## PSMG1 (Proteasome assembly chaperone 1) in Chlorocebus sabaeus [A0A0D9R7W8]

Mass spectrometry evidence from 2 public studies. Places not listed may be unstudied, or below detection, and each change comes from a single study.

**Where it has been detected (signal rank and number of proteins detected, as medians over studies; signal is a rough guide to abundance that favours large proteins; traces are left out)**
* COS-7 cells [#2700 of 7900 (1 study)]
* Vero E6 cells (Chlorocebus sabaeus with Severe acute respiratory syndrome coronavirus 2) [#2700 of 6100 (1 study)]
* Vero E6 cells [#2800 of 6100 (1 study)]